## Human herpesvirus 1 CVC2, Capsid vertex component 2

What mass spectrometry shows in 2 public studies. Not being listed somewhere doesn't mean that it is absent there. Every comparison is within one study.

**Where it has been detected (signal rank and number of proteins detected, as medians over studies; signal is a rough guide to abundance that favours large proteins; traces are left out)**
  iPSC-derived neurons (Homo sapiens with Human alphaherpesvirus 1)  rank 1600 of 8400 (1 study)
  mature monocyte-derived dendritic cells (Homo sapiens with human herpesvirus 2)  rank 1600 of 3800 (1 study)
  monocyte-derived mature dendritic cells (Homo sapiens with Human alphaherpesvirus 2)  rank 1700 of 3900 (1 study)
  monocyte-derived mature dendritic cells (Homo sapiens with Human alphaherpesvirus 1)  rank 1900 of 3900 (1 study)
  mature monocyte-derived dendritic cells (Homo sapiens with human herpesvirus 1)  rank 2600 of 3800 (1 study)

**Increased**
  human iPSC-derived (KOLF2.1J) neurons differentiated for 21 days; HSV-1 (MOI 0.1, 5 days) vs mock infection: 26x (n=3)
  human iPSC-derived (KOLF2.1J) neurons differentiated for 21 days; HSV-1 (MOI 1, 5 days) vs mock infection: 30x (n=3)
  human iPSC-derived (KOLF2.1J) neurons differentiated for 21 days; HSV-1 (MOI 5, 5 days) vs mock infection: 27x (n=3)
  monocyte-derived mature dendritic cells generated in culture from human blood; HSV-1 infection (8 h) vs mock infection: quantified only in HSV-1 8 h (n=3)
  monocyte-derived mature dendritic cells generated in culture from human blood; HSV-2 infection (16 h) vs mock infection: quantified only in HSV-2 16 h (n=3)